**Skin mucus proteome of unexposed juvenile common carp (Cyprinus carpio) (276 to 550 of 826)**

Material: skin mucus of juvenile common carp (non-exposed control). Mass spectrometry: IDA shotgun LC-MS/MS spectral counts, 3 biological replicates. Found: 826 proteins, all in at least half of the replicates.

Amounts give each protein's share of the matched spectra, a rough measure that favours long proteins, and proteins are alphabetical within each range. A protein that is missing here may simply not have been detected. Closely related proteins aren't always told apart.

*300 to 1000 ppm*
id	protein_name
A0A8C1GYR0	T-complex protein 1 subunit theta
A0A8C1K8A6	Ribosomal protein L10
A0A8C1LHL4	26S proteasome non-ATPase regulatory subunit 2
A0A8C1LME1	Wu:fk65c09
A0A8C1LP69	Calpastatin
A0A8C1MR12	Actinoporin-like protein
A0A8C1Q293	Serpin B6
A0A8C1QCH8	Non-selective voltage-gated ion channel VDAC1
A0A8C1QWD7	Lysozyme g
A0A8C1SBS0	Nucleoside diphosphate kinase
A0A8C1SRL3	Serpin B6
A0A8C1SV71	Serpin domain-containing protein
A0A8C1T8B4	EMAP like 2
A0A8C1TDF6	Keratin 8
A0A8C1TI09	40S ribosomal protein S7
A0A8C1U275	Rho GDP-dissociation inhibitor 1
A0A8C1UUT3	Stress-induced-phosphoprotein 1
A0A8C1VCI5	Glutathione S-transferase
A0A8C1VQZ5	aldehyde dehydrogenase (NAD(+))
A0A8C1Y4U0	Cold inducible RNA binding protein a
A0A8C1YI34	Eukaryotic translation elongation factor 1 delta b (guanine nucleotide exchange protein)
A0A8C2DXW0	Proteasome subunit alpha type
A0A8C2GIB9	Zgc:63587
A0A8C2GJ24	Annexin
A0A8C2ITR5	Peroxiredoxin-5
A0A8C2JT28	Annexin
A0A8C2K6K2	40S ribosomal protein S21
A0A8C2L2V8	Ubiquitin-conjugating enzyme E2 N
A0A8C2PYC0	Large ribosomal subunit protein uL22
aco2	Aconitate hydratase, mitochondrial
B3GPN3	Serotransferrin
camk2d1	calcium/calmodulin-dependent protein kinase
col1a1a	Collagen, type I, alpha 1a
cs	Citrate synthase
Cyca-UA1*01	MHC class I protein
dnm2a	dynamin GTPase
eef1b2	Elongation factor 1-beta
eprs1	Bifunctional glutamate/proline--tRNA ligase
esyt1b	Uncharacterized protein esyt1b
fgb	Fibrinogen beta chain
gars1	Glycine--tRNA ligase
hdlbpa	Vigilin
hmgb3b	High mobility group protein B3b
hnrnpa0b	Heterogeneous nuclear ribonucleoprotein A0b
hpxa	Hemopexin
LOC109044838	Leukocyte elastase inhibitor
LOC109045200	40S ribosomal protein S6
LOC109045480	Large ribosomal subunit protein eL24
LOC109047427	Profilin
LOC109047610	Serine/threonine-protein phosphatase
LOC109048690	Ubiquitin carboxyl-terminal hydrolase
LOC109048733	Carcinoembryonic antigen-related cell adhesion molecule 1-like
LOC109049945	Large ribosomal subunit protein P2
LOC109051048	RRM domain-containing protein
LOC109052063	S-adenosylmethionine synthase
LOC109053674	Annexin A4-like
LOC109055610	Serine/threonine-protein phosphatase
LOC109055614	Eukaryotic translation initiation factor 3 subunit B
LOC109056206	Hemoglobin subunit alpha
LOC109057296	Restin homolog
LOC109057450	Lysyl oxidase homolog
LOC109057710	26S proteasome regulatory subunit 6A-B
LOC109057723	Metalloendopeptidase
LOC109057883	Rab GDP dissociation inhibitor
LOC109057977	Cadherin-like protein 26
LOC109058948	Secretagogin
LOC109061467	26S proteasome regulatory subunit 7
LOC109061570	Large ribosomal subunit protein eL22
LOC109062379	Myosin-9
LOC109063000	Histone H2A.Z
LOC109063078	Acidic leucine-rich nuclear phosphoprotein 32 family member
LOC109063265	Gelsolin
LOC109063376	Collagen alpha-2(I) chain-like isoform X1
LOC109064045	SH3 domain-binding glutamic acid-rich-like protein 3
LOC109065061	40S ribosomal protein S26
LOC109065330	exodeoxyribonuclease III
LOC109065739	F-actin-capping protein subunit alpha
LOC109065971	Counting factor associated protein D-like isoform X1
LOC109066527	14-3-3 protein beta/alpha-A-like
LOC109066807	Stress-70 protein, mitochondrial
LOC109067181	Cold inducible RNA binding protein b
LOC109067713	IQ motif containing GTPase activating protein 1
LOC109069213	Adenylate cyclase-inhibiting G alpha protein
LOC109070192	Fatty acid-binding protein, heart
LOC109070204	small monomeric GTPase
LOC109070501	Argininosuccinate synthase
LOC109070643	T-complex protein 1 subunit epsilon
LOC109071101	Vacuolar proton pump subunit B
LOC109072057	Aminopeptidase
LOC109073807	Mucin-5AC isoform X1
LOC109073971	Obg-like ATPase 1
LOC109075447	Proteasome subunit beta
LOC109075495	Endoplasmin
LOC109080082	N-acetylneuraminate-9-phosphate synthase
LOC109080125	ELAV-like protein
LOC109081998	Large ribosomal subunit protein uL10
LOC109082255	D-3-phosphoglycerate dehydrogenase
LOC109084529	Mitogen-activated protein kinase
LOC109086677	Phosphoglycerate kinase
LOC109087633	Thioredoxin-dependent peroxide reductase, mitochondrial
LOC109088155	T-complex protein 1 subunit eta
LOC109090244	Caveolae associated protein 2a
LOC109090386	Moesin-like
LOC109090455	Ribosomal protein S6 kinase
LOC109090814	Nucleolysin TIAR
LOC109090963	Serine/arginine-rich splicing factor 6-like
LOC109092203	F-actin-capping protein subunit alpha
LOC109092434	Proteasome subunit alpha type
LOC109093190	Apolipoprotein A-Ib
LOC109093353	Catenin (cadherin-associated protein), delta 1
LOC109093632	Coatomer subunit beta'
LOC109094118	Coatomer subunit gamma
LOC109094855	Nucleolin
LOC109096800	ATP synthase peripheral stalk subunit OSCP, mitochondrial
LOC109096841	Anterior gradient protein 3-like
LOC109098327	Collagen alpha-2(VI) chain
LOC109098332	Aminopeptidase B
LOC109099923	glutamate dehydrogenase
LOC109100228	Large ribosomal subunit protein eL30
LOC109100417	Alpha-actinin-1-like isoform X5
LOC109100422	Serine/arginine-rich splicing factor 5
LOC109101027	Core histone macro-H2A
LOC109101521	Fish-egg lectin-like
LOC109103186	Calpain small subunit 1-like
LOC109104053	DELTA-stichotoxin-Hcr4a-like
LOC109104109	Tubulin beta chain
LOC109104418	Serine/threonine-protein phosphatase
LOC109105335	26S proteasome regulatory subunit 6B
LOC109105970	14-3-3 protein beta/alpha-B-like
LOC109107448	Actin-related protein 2
LOC109109435	Sulfide:quinone oxidoreductase, mitochondrial
LOC109111149	Annexin
LOC109111980	Keratin, type I cytoskeletal 13-like
LOC122133873	Glutathione S-transferase rho
LOC122137437	Histone H1
LOC122138039	26S proteasome non-ATPase regulatory subunit 7
LOC122138528	Arp2/3 complex 34 kDa subunit
LOC122140478	GDP-L-fucose synthase
LOC122142514	Histone H1
LOC122145613	Small ribosomal subunit protein uS15
LOC122145669	Aspartate aminotransferase
mthfd1b	C-1-tetrahydrofolate synthase, cytoplasmic
naca	Nascent polypeptide-associated complex subunit alpha isoform X1
nccrp1	F-box only protein 50
paplnb	Papilin b, proteoglycan-like sulfated glycoprotein isoform X1
psma1	Proteasome subunit alpha type-1
rab1ba	Ras-related protein Rab-1B
reep5	Receptor expression-enhancing protein
rpl27a	Large ribosomal subunit protein uL15
rpl36	60S ribosomal protein L36
rplp1	Large ribosomal subunit protein P1
rps11	Small ribosomal subunit protein uS17
rps18	Small ribosomal subunit protein uS13
rps20	Small ribosomal subunit protein uS10
serpinb1l3	Leukocyte elastase inhibitor
uba1	E1 ubiquitin-activating enzyme
ywhabl	14-3-3 protein beta/alpha-A-like
zgc:153867	Myosin light polypeptide 6

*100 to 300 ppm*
gene_or_accession	name
A0A8C1GVT1	Alpha-1,4 glucan phosphorylase
A0A8C1JHG0	40S ribosomal protein S15
A0A8C1K1K4	Caveolae associated protein 2a
A0A8C1KC45	Caspase-6
A0A8C1M0S6	Activating signal cointegrator 1 complex subunit 3
A0A8C1QIF9	Clathrin heavy chain
A0A8C1YI96	Eukaryotic translation elongation factor 2b
A0A8C2AS23	LIM zinc-binding domain-containing protein
A0A8C2BMG3	Tripartite motif-containing protein 16-like
A0A8C2C4X9	Pyrin domain-containing protein
A0A8C2DXM6	Dolichyl-diphosphooligosaccharide--protein glycosyltransferase subunit 1
A0A8C2ELC4	Lipoxygenase domain-containing protein
A0A8C2FU14	Large ribosomal subunit protein uL5
A0A8C2GF28	Heterogeneous nuclear ribonucleoprotein R
A0A8C2HFH5	Calcium-transporting ATPase
A0A8C2HUL6	Cullin-associated and neddylation-dissociated 1
A0A8C2JCD4	glutathione transferase
A0A8C2K5X9	Adenosine kinase
anp32e	Acidic leucine-rich nuclear phosphoprotein 32 family member
cpne1	Copine-3
hba	Hemoglobin subunit alpha
LOC109045824	Elongation factor 2
LOC109048436	Spermidine synthase
LOC109051961	desmoglein-3-like
LOC109052785	Protein S100-A11-like
LOC109054845	Protein SET-like isoform X1
LOC109055175	Proteasome subunit beta
LOC109055284	N-acylneuraminate cytidylyltransferase B-like isoform X1
LOC109057098	26S proteasome non-ATPase regulatory subunit 1
LOC109057370	ATP-citrate synthase
LOC109057406	40S ribosomal protein S10-like
LOC109058439	14 kDa apolipoprotein
LOC109058785	Septin 8a
LOC109060282	Sodium/potassium-transporting ATPase subunit alpha
LOC109061329	Trifunctional enzyme subunit alpha, mitochondrial
LOC109061846	Chloride intracellular channel protein
LOC109062507	Guanine nucleotide binding protein (G protein), beta polypeptide 1b
LOC109063206	Annexin
LOC109063244	Ras-related protein Rab-14
LOC109063744	Cystathionine gamma-lyase
LOC109065986	Actin related protein 3
LOC109071553	Prolyl endopeptidase
LOC109073047	KH domain-containing, RNA-binding, signal transduction-associated protein 1
LOC109073846	Pre-mRNA-processing factor 19
LOC109073897	5'-nucleotidase, cytosolic IB b
LOC109075806	alcohol dehydrogenase (NADP(+))
LOC109076150	Plastin-2
LOC109076688	26S proteasome non-ATPase regulatory subunit 11B
LOC109077335	Keratin, type I cytoskeletal 18-like isoform X1
LOC109079782	Rho GDP dissociation inhibitor (GDI) gamma
LOC109080249	Costars family protein ABRACL
LOC109080520	rRNA 2'-O-methyltransferase fibrillarin
LOC109081208	Coatomer subunit alpha
LOC109082048	Phosphatidylinositol transfer protein alpha isoform
LOC109082446	Adenosylhomocysteinase
LOC109082928	F-box only protein 50-like
LOC109084505	Calreticulin
LOC109086746	15-hydroxyprostaglandin dehydrogenase
LOC109088192	Cytochrome c oxidase subunit 4 isoform 1, mitochondrial
LOC109088346	Phosphoglycerate mutase
LOC109088585	Translocon-associated protein subunit delta
LOC109088715	Spectrin beta chain
LOC109090572	Transcription factor BTF3
LOC109090659	N-acetylneuraminate-9-phosphate synthase
LOC109091025	Proteasome subunit beta
LOC109091123	Probable aminopeptidase NPEPL1
LOC109093037	Large ribosomal subunit protein uL6
LOC109093458	14-3-3 protein epsilon
LOC109094709	Serine/arginine-rich splicing factor 2
LOC109095995	Osteoclast-stimulating factor 1
LOC109096645	IQ motif containing GTPase activating protein 1
LOC109098920	UMP-CMP kinase
LOC109099810	Proteasome subunit alpha type
LOC109100671	40S ribosomal protein S24
LOC109100970	Non-selective voltage-gated ion channel VDAC2
LOC109102720	Small ribosomal subunit protein RACK1
LOC109102759	Calreticulin
LOC109104217	Splicing factor, arginine/serine-rich 1
LOC109104750	Small ribosomal subunit protein eS19
LOC109105139	small monomeric GTPase
LOC109105333	Small ribosomal subunit protein uS4
LOC109106491	Flotillin
LOC109106984	Glycine N-methyltransferase
LOC109108764	Coactosin-like protein
LOC109110143	Large ribosomal subunit protein eL33
LOC109110484	small monomeric GTPase
LOC109110941	Large ribosomal subunit protein eL14
LOC109111823	Large ribosomal subunit protein uL30
LOC109113719	Thymosin beta
LOC122133961	Protein disulfide-isomerase A4
LOC122134508	High mobility group box 1a
LOC122134896	Xaa-Pro aminopeptidase 1
LOC122135102	SH3 domain-binding glutamic acid-rich-like protein 3
LOC122135952	Caspase b-like
LOC122136528	Large ribosomal subunit protein uL14
LOC122136604	Caspase-6
LOC122138274	glutamine--fructose-6-phosphate transaminase (isomerizing)
LOC122138428	Aly/REF export factor
LOC122140166	Small ribosomal subunit protein uS9
LOC122140808	S100/CaBP-9k-type calcium binding subdomain domain-containing protein
LOC122143525	Ribose-phosphate pyrophosphokinase 1
LOC122143676	Deoxynucleoside triphosphate triphosphohydrolase SAMHD1-like
LOC122145023	Histone H1
LOC122147424	Ribosomal protein L26
macrod2	ADP-ribose glycohydrolase MACROD2 isoform X1
MTAP	S-methyl-5'-thioadenosine phosphorylase
myl12.1	Myosin regulatory light chain 2, smooth muscle minor isoform-like
prdx6	Peroxiredoxin-6
psma2b	Proteasome subunit alpha type
Q801Z5	Fetuin long form
rap1b	Ras-related protein Rap-1b
rpl27	Large ribosomal subunit protein eL27
scin	Scinderin
sept7a	Septin
srsf3b	Serine/arginine-rich splicing factor 3
txndc5	protein disulfide-isomerase
zgc:162944	Glutamine amidotransferase-like class 1 domain-containing protein 3A, mitochondrial